Title: Bos taurus NCAPD2 (Condensin complex subunit 1)

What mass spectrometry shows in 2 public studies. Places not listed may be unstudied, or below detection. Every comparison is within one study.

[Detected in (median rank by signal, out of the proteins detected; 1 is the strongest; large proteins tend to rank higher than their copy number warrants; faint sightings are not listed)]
• MDBK cells  #1100 of 3100 (1 study)
• MDBK cells (Bos taurus with Caprine alphaherpesvirus 1)  #1100 of 3100 (1 study)
• myoblasts  #1900 of 4800 (1 study)

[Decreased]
• primary bovine myoblast lines derived from skeletal muscle and expanded in culture | conventional differentiation medium vs undifferentiated myoblasts in myoblast medium | 2.2x (n=2)